# SM 41:2;O2

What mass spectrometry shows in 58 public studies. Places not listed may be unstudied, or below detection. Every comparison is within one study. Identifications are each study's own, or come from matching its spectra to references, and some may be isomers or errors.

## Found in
• blood plasma (Homo sapiens) | 6 studies
• liver (Mus musculus) | 5 studies
• blood serum (Homo sapiens) | 3 studies
• bone marrow-derived macrophages (Mus musculus) | 3 studies
• blood plasma (Mus musculus) | 3 studies
• cerebral cortex (Mus musculus) | 3 studies
• blood plasma (Rattus norvegicus) | 3 studies
• left ventricle (Homo sapiens) | 2 studies
• brain (Mus musculus) | 2 studies
• ear skin (Mus musculus) | 2 studies
• peritoneal macrophages (Mus musculus) | 2 studies
• basal ganglia (Mus musculus) | 2 studies
• cerebellum (Mus musculus) | 2 studies
• hippocampus (Mus musculus) | 2 studies
• hypothalamus (Mus musculus) | 2 studies
• medulla (Mus musculus) | 2 studies
• midbrain (Mus musculus) | 2 studies
• olfactory bulb (Mus musculus) | 2 studies
• pons (Mus musculus) | 2 studies
• thalamus (Mus musculus) | 2 studies
• blood serum (Mus musculus) | 2 studies
• heart (Mus musculus) | 2 studies
• blood plasma (Bos taurus) | 1 study
• follicular fluid (Bos taurus) | 1 study
• duodenum (Canis lupus familiaris) | 1 study
• ileum (Canis lupus familiaris) | 1 study
• colon (Canis lupus familiaris) | 1 study
• rectum (Canis lupus familiaris) | 1 study
• skeletal muscle (Danio rerio) | 1 study
• urine (Homo sapiens) | 1 study
• K562 cells (Homo sapiens) | 1 study
• breast milk (Homo sapiens) | 1 study
• subcutaneous adipose tissue (Homo sapiens) | 1 study
• visceral adipose tissue (Homo sapiens) | 1 study
• liver (Homo sapiens) | 1 study
• 22Rv1 cells (Homo sapiens) | 1 study
• A375 cells (Homo sapiens) | 1 study
• aortic valve (Homo sapiens) | 1 study
• MIA PaCa-2 cells (Homo sapiens) | 1 study
• frontal cortex (Homo sapiens) | 1 study
• blood (Homo sapiens) | 1 study
• white adipose tissue (Homo sapiens) | 1 study
• juvenile whole animal (Metacarcinus magister) | 1 study
• adrenal gland (Mus musculus) | 1 study
• brown adipose tissue (Mus musculus) | 1 study
• eye (Mus musculus) | 1 study
• kidney (Mus musculus) | 1 study
• skeletal muscle (Mus musculus) | 1 study
• white adipose tissue (Mus musculus) | 1 study
• proximal small intestine (Mus musculus) | 1 study
• distal small intestine (Mus musculus) | 1 study
• gastric antrum (Mus musculus) | 1 study
• gastric corpus (Mus musculus) | 1 study
• lung airways (Mus musculus) | 1 study
• blood serum (Mus musculus with Toxoplasma gondii) | 1 study
• inguinal adipose tissue (Mus musculus) | 1 study
• perigonadal adipose tissue (Mus musculus) | 1 study
• liver tumor (Mus musculus) | 1 study
• CD8+ T cells (Mus musculus) | 1 study
• mPDAC1 cells (Mus musculus) | 1 study
• pancreatic cancer cells (Mus musculus) | 1 study
• blood serum (Rattus norvegicus) | 1 study
• hippocampus (Rattus norvegicus) | 1 study
• gastrocnemius muscle (Rattus norvegicus) | 1 study
• heart (Rattus norvegicus) | 1 study
• kidney (Rattus norvegicus) | 1 study
• lung (Rattus norvegicus) | 1 study
• liver (Rattus norvegicus) | 1 study
• white adipose tissue (Rattus norvegicus) | 1 study

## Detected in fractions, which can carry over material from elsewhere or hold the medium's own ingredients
• blood plasma, HDL (Homo sapiens) | 1 study
• frontal cortex, extracellular vesicles (Homo sapiens) | 1 study
• gastric corpus, isolated glands (Mus musculus) | 1 study
• gastric antrum, isolated glands (Mus musculus) | 1 study
• endothelial cells, extracellular vesicles (Mus musculus) | 1 study
• heart, mitochondria (Mus musculus) | 1 study

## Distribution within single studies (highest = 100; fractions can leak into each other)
• Mus musculus: hypothalamus 100, thalamus 80, midbrain 75, cerebral cortex 70, down to olfactory bulb 47

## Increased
• tricuspid aortic valve tissue from female patients with fibro-calcific aortic valve disease | fibrotic vs mildly diseased section | 3.3-fold (n=6)
• tricuspid aortic valve tissue from female patients with fibro-calcific aortic valve disease | calcific vs mildly diseased section | 3.8-fold (n=6)
• tricuspid aortic valve tissue from male patients with fibro-calcific aortic valve disease | calcific vs mildly diseased section | 2-fold (n=8)
• bicuspid aortic valve tissue from female patients with fibro-calcific aortic valve disease | calcific vs mildly diseased section | 3.1-fold (n=4)
• bicuspid aortic valve tissue from male patients with fibro-calcific aortic valve disease | calcific vs mildly diseased section | 2.8-fold (n=4)
• blood plasma of rats | resistant starch diet vs control starch diet | 1.7-fold (n=7)

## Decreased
• EDTA blood plasma of 10-month-old male db/db mice vs EDTA blood plasma of 10-month-old male db/m mice | db/db diabetic vs db/m control, both at night (ZT17) | 1.8-fold (n=3)
• blood plasma of B16F10 melanoma-bearing C57BL/6 mice | SCD inhibitor CAY10566 vs vehicle, both on low oleic acid diet | 2.2-fold (n=6)
• ear skin of mice at 10 weeks of age | Spade vs wild type at 10 weeks | 1.6-fold (n=3)
• liver of 8-10 week old male C57BL/6J mice | Fads2 knockout vs wild type | 1.7-fold (n=3)
• liver of female humanized PPARa mice | PFOA vs vehicle | 1.8-fold (n=6)
• liver of male humanized PPARa mice | PFOA vs vehicle | 1.9-fold (n=5)
• liver of male PPARa-null mice | PFOA vs vehicle | 3.1-fold (n=3)
• white adipose tissue of adult male F344 rats | 8 weeks of endurance training vs sedentary control | 1.6-fold (n=5)

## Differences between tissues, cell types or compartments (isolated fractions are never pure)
• Mus musculus | bone marrow-derived macrophages vs resident peritoneal macrophages | 2.8-fold higher (n=6)
• brain regions of 92-week-old wild-type C57BL/6N mice | cerebellum vs cerebral cortex | 1.7-fold lower (n=16)
• Mus musculus | gastric corpus vs gastric antrum | 2.8-fold higher (n=6)